**Proteome of primary human hepatocyte spheroids formed with fetal bovine serum, week 1 (1 to 191 of 3063)**

Primary human hepatocytes from a single donor were seeded in a normoglycemic William's E medium supplemented with 10% fetal bovine serum, the conventional way to make them self-assemble into 3D spheroids. After one week, once spheroids had formed, they were collected for label-free proteomics.

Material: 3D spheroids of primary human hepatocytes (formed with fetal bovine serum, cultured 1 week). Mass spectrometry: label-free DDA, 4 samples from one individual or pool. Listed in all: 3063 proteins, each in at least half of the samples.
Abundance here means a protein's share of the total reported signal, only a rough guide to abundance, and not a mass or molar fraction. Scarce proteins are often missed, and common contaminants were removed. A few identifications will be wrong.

rank,gene,accession,description,amount (%),found in
1,CPS1,P31327,"Carbamoyl-phosphate synthase [ammonia], mitochondrial",1.9,4/4
2,ACTB,P60709,"Actin, cytoplasmic 1",1.7,4/4
3,AKR1C1,Q04828,Aldo-keto reductase family 1 member C1,1.5,4/4
4,SOD2,P04179,"Superoxide dismutase [Mn], mitochondrial",1.5,4/4
5,ADH1B,P00325,All-trans-retinol dehydrogenase [NAD(+)] ADH1B,1.4,4/4
6,EPHX1,P07099,Epoxide hydrolase 1,1.3,4/4
7,GAPDH,P04406,Glyceraldehyde-3-phosphate dehydrogenase,1.1,4/4
8,KRT18,P05783,"Keratin, type I cytoskeletal 18",1.1,4/4
9,CES1,P23141,Liver carboxylesterase 1,1,4/4
10,ALDH2,P05091,"Aldehyde dehydrogenase, mitochondrial",0.86,4/4
11,PGK1,P00558,Phosphoglycerate kinase 1,0.84,4/4
12,ANXA2/ANXA2P2,P07355,Annexin A2,0.82,4/4
13,ALDOB,P05062,Fructose-bisphosphate aldolase B,0.8,4/4
14,FABP1,P07148,"Fatty acid-binding protein, liver",0.76,4/4
15,KRT8,P05787,"Keratin, type II cytoskeletal 8",0.72,4/4
16,HMGCS2,P54868,"Hydroxymethylglutaryl-CoA synthase, mitochondrial",0.59,4/4
17,ADH4,P08319,All-trans-retinol dehydrogenase [NAD(+)] ADH4,0.58,4/4
18,EEF1A1/EEF1A1P5,P68104,Elongation factor 1-alpha 1,0.55,4/4
19,ADH1C,P00326,Alcohol dehydrogenase 1C,0.52,4/4
20,ALDH1A1,P00352,Aldehyde dehydrogenase 1A1,0.48,4/4
21,AGXT,P21549,Alanine--glyoxylate aminotransferase,0.46,4/4
22,CLU,P10909,Clusterin,0.46,4/4
23,H2BC9/H2BC15/H2BC4/…,Q93079,Histone H2B type 1-H,0.45,4/4
24,ARG1,P05089,Arginase-1,0.45,4/4
25,PHB1,P35232,Prohibitin 1,0.44,4/4
26,DCXR,Q7Z4W1,L-xylulose reductase,0.44,4/4
27,CTSD,P07339,Cathepsin D,0.43,4/4
28,PEBP1,P30086,Phosphatidylethanolamine-binding protein 1,0.43,4/4
29,ACAT1,P24752,"Acetyl-CoA acetyltransferase, mitochondrial",0.43,4/4
30,SOD1,P00441,Superoxide dismutase [Cu-Zn],0.43,4/4
31,HSPD1,P10809,"60 kDa heat shock protein, mitochondrial",0.42,4/4
32,ECHS1,P30084,"Enoyl-CoA hydratase, mitochondrial",0.42,4/4
33,IDH1,O75874,Isocitrate dehydrogenase [NADP] cytoplasmic,0.41,4/4
34,GSTA1,P08263,Glutathione S-transferase A1,0.4,4/4
35,PC,P11498,"Pyruvate carboxylase, mitochondrial",0.4,4/4
36,HADHA,P40939,"Trifunctional enzyme subunit alpha, mitochondrial",0.39,4/4
37,DECR1,Q16698,"2,4-dienoyl-CoA reductase [(3E)-enoyl-CoA-producing], mitochondrial",0.38,4/4
38,ATP5F1B,P06576,"ATP synthase F(1) complex subunit beta, mitochondrial",0.37,4/4
39,ACAA2,P42765,"3-ketoacyl-CoA thiolase, mitochondrial",0.37,4/4
40,H2AC18/H2AC20,Q6FI13,Histone H2A type 2-A,0.37,4/4
41,PPIA,P62937,Peptidyl-prolyl cis-trans isomerase A,0.37,4/4
42,P4HB,P07237,Protein disulfide-isomerase,0.36,4/4
43,TUBA1B,P68363,Tubulin alpha-1B chain,0.36,4/4
44,MGST1,P10620,Microsomal glutathione S-transferase 1,0.35,4/4
45,GLUD1,P00367,"Glutamate dehydrogenase 1, mitochondrial",0.35,4/4
46,ABAT,P80404,"4-aminobutyrate aminotransferase, mitochondrial",0.35,4/4
47,PRDX3,P30048,"Thioredoxin-dependent peroxide reductase, mitochondrial",0.34,4/4
48,HSPE1,P61604,"10 kDa heat shock protein, mitochondrial",0.34,4/4
49,CSE1L,P55060,Exportin-2,0.34,4/4
50,TUBB4B,P68371,Tubulin beta-4B chain,0.32,4/4
51,IDH2,P48735,"Isocitrate dehydrogenase [NADP], mitochondrial",0.32,4/4
52,AKR1B10,O60218,Aldo-keto reductase family 1 member B10,0.32,4/4
53,LDHA,P00338,L-lactate dehydrogenase A chain,0.32,4/4
54,ENO1,P06733,Alpha-enolase,0.31,4/4
55,PRDX1,Q06830,Peroxiredoxin-1,0.31,4/4
56,ETFA,P13804,"Electron transfer flavoprotein subunit alpha, mitochondrial",0.31,4/4
57,TPI1,P60174,Triosephosphate isomerase,0.3,4/4
58,SLC25A5,P05141,ADP/ATP translocase 2,0.3,4/4
59,YWHAE,P62258,14-3-3 protein epsilon,0.29,4/4
60,MDH2,P40926,"Malate dehydrogenase, mitochondrial",0.29,4/4
61,GRHPR,Q9UBQ7,Glyoxylate reductase/hydroxypyruvate reductase,0.29,4/4
62,PFN1,P07737,Profilin-1,0.28,4/4
63,H4C1,P62805,Histone H4,0.28,4/4
64,TXN,P10599,Thioredoxin,0.28,4/4
65,RPS27A/UBC/UBB/…,P62979,Ubiquitin-ribosomal protein eS31 fusion protein,0.28,4/4
66,GOLGA3,Q08378,Golgin subfamily A member 3,0.28,4/4
67,ATP5F1A,P25705,"ATP synthase F(1) complex subunit alpha, mitochondrial",0.27,4/4
68,EHHADH,Q08426,Peroxisomal bifunctional enzyme,0.26,4/4
69,ALB,P02768,Albumin,0.26,4/4
70,VTN,P04004,Vitronectin,0.25,4/4
71,HSPB1,P04792,Heat shock protein beta-1,0.25,4/4
72,TST,Q16762,Thiosulfate sulfurtransferase,0.25,4/4
73,CYB5A,P00167,Cytochrome b5,0.25,4/4
74,PCK2,Q16822,"Phosphoenolpyruvate carboxykinase [GTP], mitochondrial",0.24,4/4
75,PTGR1,Q14914,Prostaglandin reductase 1,0.24,4/4
76,PDIA3,P30101,Protein disulfide-isomerase A3,0.24,4/4
77,ALDH1L1,O75891,Cytosolic 10-formyltetrahydrofolate dehydrogenase,0.24,4/4
78,RPLP1,P05386,Large ribosomal subunit protein P1,0.24,4/4
79,ACSL1,P33121,Long-chain-fatty-acid--CoA ligase 1,0.24,4/4
80,ACTN4,O43707,Alpha-actinin-4,0.23,4/4
81,SLC25A3,Q00325,Solute carrier family 25 member 3,0.23,4/4
82,CAT,P04040,Catalase,0.23,4/4
83,CALR,P27797,Calreticulin,0.23,4/4
84,CA2,P00918,Carbonic anhydrase 2,0.21,4/4
85,GATM,P50440,"Glycine amidinotransferase, mitochondrial",0.21,4/4
86,MPST,P25325,3-mercaptopyruvate sulfurtransferase,0.21,4/4
87,PRDX6,P30041,Peroxiredoxin-6,0.21,4/4
88,HSPA5,P11021,Endoplasmic reticulum chaperone BiP,0.21,4/4
89,ALDH4A1,P30038,"Delta-1-pyrroline-5-carboxylate dehydrogenase, mitochondrial",0.2,4/4
90,GOT2,P00505,"Aspartate aminotransferase, mitochondrial",0.2,4/4
91,H3-3A,P84243,Histone H3.3,0.2,4/4
92,FN1,P02751,Fibronectin,0.2,4/4
93,MYL6,P60660,Myosin light polypeptide 6,0.19,4/4
94,HADH,Q16836,"Hydroxyacyl-coenzyme A dehydrogenase, mitochondrial",0.19,4/4
95,FBP1,P09467,"Fructose-1,6-bisphosphatase 1",0.19,4/4
96,BDH1,Q02338,"D-beta-hydroxybutyrate dehydrogenase, mitochondrial",0.19,4/4
97,MYH9,P35579,Myosin-9,0.19,4/4
98,ALDH1B1,P30837,"Aldehyde dehydrogenase X, mitochondrial",0.19,4/4
99,ACSM2B,Q68CK6,"Acyl-coenzyme A synthetase ACSM2B, mitochondrial",0.18,4/4
100,RIDA,P52758,2-iminobutanoate/2-iminopropanoate deaminase,0.18,4/4
101,ECHDC3,Q96DC8,"Enoyl-CoA hydratase domain-containing protein 3, mitochondrial",0.18,4/4
102,OTC,P00480,"Ornithine transcarbamylase, mitochondrial",0.18,4/4
103,ALDH7A1,P49419,Alpha-aminoadipic semialdehyde dehydrogenase,0.18,4/4
104,UGT2B15/UGT2B17,P54855,UDP-glucuronosyltransferase 2B15,0.18,4/4
105,HADHB,P55084,"Trifunctional enzyme subunit beta, mitochondrial",0.17,4/4
106,ACAA1,P09110,"3-ketoacyl-CoA thiolase, peroxisomal",0.17,4/4
107,APOE,P02649,Apolipoprotein E,0.17,4/4
108,EEF2,P13639,Elongation factor 2,0.17,4/4
109,FASN,P49327,Fatty acid synthase,0.17,4/4
110,APOC3,P02656,Apolipoprotein C-III,0.16,4/4
111,HSPA8,P11142,Heat shock cognate 71 kDa protein,0.16,4/4
112,AKR1C2,P52895,Aldo-keto reductase family 1 member C2,0.16,4/4
113,UGP2,Q16851,UTP--glucose-1-phosphate uridylyltransferase,0.16,4/4
114,CRYZ,Q08257,Quinone oxidoreductase,0.16,4/4
115,HSP90B1,P14625,Endoplasmin,0.16,4/4
116,ALDH6A1,Q02252,"Methylmalonate-semialdehyde/malonate-semialdehyde dehydrogenase [acylating], mitochondrial",0.16,4/4
117,FTCD,O95954,Formimidoyltransferase-cyclodeaminase,0.15,4/4
118,UGT1A6,P19224,UDP-glucuronosyltransferase 1A6,0.15,4/4
119,PHB2,Q99623,Prohibitin-2,0.15,4/4
120,ACADSB,P45954,"Short/branched chain specific acyl-CoA dehydrogenase, mitochondrial",0.15,4/4
121,ANXA5,P08758,Annexin A5,0.15,4/4
122,HSP90AB1,P08238,Heat shock protein HSP 90-beta,0.15,4/4
123,ANXA6,P08133,Annexin A6,0.15,4/4
124,HNRNPK,P61978,Heterogeneous nuclear ribonucleoprotein K,0.15,4/4
125,AK2,P54819,"Adenylate kinase 2, mitochondrial",0.15,4/4
126,SULT2A1,Q06520,Sulfotransferase 2A1,0.15,4/4
127,LGALS4,P56470,Galectin-4,0.15,4/4
128,ATP5PO,P48047,"ATP synthase peripheral stalk subunit OSCP, mitochondrial",0.15,4/4
129,APOC2,P02655,Apolipoprotein C-II,0.15,4/4
130,RPS10/RPS10P5,P46783,Small ribosomal subunit protein eS10,0.15,4/4
131,HPD,P32754,4-hydroxyphenylpyruvate dioxygenase,0.15,4/4
132,MT-CO2,P00403,Cytochrome c oxidase subunit 2,0.15,4/4
133,SLC25A13,Q9UJS0,"Electrogenic aspartate/glutamate antiporter SLC25A13, mitochondrial",0.15,4/4
134,BAAT,Q14032,Bile acid-CoA:amino acid N-acyltransferase,0.14,4/4
135,SULT1A1,P50225,Sulfotransferase 1A1,0.14,4/4
136,CYP3A4,P08684,Cytochrome P450 3A4,0.14,4/4
137,SDHA,P31040,"Succinate dehydrogenase [ubiquinone] flavoprotein subunit, mitochondrial",0.14,4/4
138,TUBB,P07437,Tubulin beta chain,0.14,4/4
139,TGM2,P21980,Protein-glutamine gamma-glutamyltransferase 2,0.14,4/4
140,SUCLG1,P53597,"Succinate--CoA ligase [ADP/GDP-forming] subunit alpha, mitochondrial",0.14,4/4
141,ECH1,Q13011,"Delta(3,5)-Delta(2,4)-dienoyl-CoA isomerase, mitochondrial",0.14,4/4
142,CFL2,Q9Y281,Cofilin-2,0.14,4/4
143,NDUFAF2,Q8N183,NADH dehydrogenase [ubiquinone] 1 alpha subcomplex assembly factor 2,0.14,4/4
144,ACSM2A,Q08AH3,"Acyl-coenzyme A synthetase ACSM2A, mitochondrial",0.14,4/4
145,EIF5A/EIF5AL1/EIF5A2,P63241,Eukaryotic translation initiation factor 5A-1,0.14,4/4
146,HBA1,P69905,Hemoglobin subunit alpha,0.14,3/4
147,UGT2B7,P16662,UDP-glucuronosyltransferase 2B7,0.14,4/4
148,ETFB,P38117,Electron transfer flavoprotein subunit beta,0.14,4/4
149,EPS15L1,Q9UBC2,Epidermal growth factor receptor substrate 15-like 1,0.14,4/4
150,HAO1,Q9UJM8,2-Hydroxyacid oxidase 1,0.13,4/4
151,ACY1,Q03154,Aminoacylase-1,0.13,4/4
152,AKR1C3,P42330,Aldo-keto reductase family 1 member C3,0.13,4/4
153,UGT1A1,P22309,UDP-glucuronosyltransferase 1A1,0.13,4/4
154,VDAC1,P21796,Non-selective voltage-gated ion channel VDAC1,0.13,4/4
155,SCP2,P22307,Sterol carrier protein 2,0.13,4/4
156,PGAM1,P18669,Phosphoglycerate mutase 1,0.13,4/4
157,MAOB,P27338,Amine oxidase [flavin-containing] B,0.13,4/4
158,HSD17B10,Q99714,3-hydroxyacyl-CoA dehydrogenase type-2,0.13,4/4
159,SPTAN1,Q13813,"Spectrin alpha chain, non-erythrocytic 1",0.13,4/4
160,ATP5F1C,P36542,"ATP synthase F(1) complex subunit gamma, mitochondrial",0.13,4/4
161,BLVRB,P30043,Flavin reductase (NADPH),0.13,4/4
162,ACADS,P16219,"Short-chain specific acyl-CoA dehydrogenase, mitochondrial",0.13,4/4
163,NIPSNAP1,Q9BPW8,Protein NipSnap homolog 1,0.13,4/4
164,HSD17B4,P51659,Peroxisomal multifunctional enzyme type 2,0.13,4/4
165,CALM3/CALM2/CALM1,P0DP25,Calmodulin-3,0.12,4/4
166,APOC1,P02654,Apolipoprotein C-I,0.12,4/4
167,HNRNPA2B1,P22626,Heterogeneous nuclear ribonucleoproteins A2/B1,0.12,4/4
168,SLC25A10,Q9UBX3,Mitochondrial dicarboxylate carrier,0.12,4/4
169,HSD17B13,Q7Z5P4,17-beta-hydroxysteroid dehydrogenase 13,0.12,4/4
170,HINT1,P49773,Adenosine 5'-monophosphoramidase HINT1,0.12,4/4
171,ERGIC2,Q96RQ1,Endoplasmic reticulum-Golgi intermediate compartment protein 2,0.12,2/4
172,NPM1,P06748,Nucleophosmin,0.12,4/4
173,GOT1,P17174,"Aspartate aminotransferase, cytoplasmic",0.12,4/4
174,REEP6,Q96HR9,Receptor expression-enhancing protein 6,0.12,4/4
175,RPN1,P04843,Dolichyl-diphosphooligosaccharide--protein glycosyltransferase subunit 1,0.11,4/4
176,PFKL,P17858,"ATP-dependent 6-phosphofructokinase, liver type",0.11,4/4
177,ATP5PB,P24539,"ATP synthase peripheral stalk subunit b, mitochondrial",0.11,4/4
178,ALDH8A1,Q9H2A2,2-aminomuconic semialdehyde dehydrogenase,0.11,4/4
179,CYP2A6,P11509,Cytochrome P450 2A6,0.11,4/4
180,PGRMC1,O00264,Membrane-associated progesterone receptor component 1,0.11,4/4
181,GANAB,Q14697,Neutral alpha-glucosidase AB,0.11,4/4
182,UGDH,O60701,UDP-glucose 6-dehydrogenase,0.11,4/4
183,ACADVL,P49748,"Very long-chain specific acyl-CoA dehydrogenase, mitochondrial",0.11,4/4
184,ADH6,P28332,Alcohol dehydrogenase 6,0.11,4/4
185,TMT1A,Q9H8H3,Thiol S-methyltransferase TMT1A,0.11,4/4
186,CTSB,P07858,Cathepsin B,0.11,4/4
187,ASS1,P00966,Argininosuccinate synthase,0.11,4/4
188,SHMT2,P34897,"Serine hydroxymethyltransferase, mitochondrial",0.11,4/4
189,CFL1,P23528,Cofilin-1,0.11,4/4
190,ACADM,P11310,"Medium-chain specific acyl-CoA dehydrogenase, mitochondrial",0.11,4/4
191,HMGCL,P35914,"Hydroxymethylglutaryl-CoA lyase, mitochondrial",0.1,4/4

Urea cycle enzymes (CPS1, ARG1) and alcohol and aldehyde dehydrogenases are prominent. The cytoskeletal proteins actin, keratins 8 and 18 and annexin A2 also rank high, as does the mitochondrial antioxidant SOD2.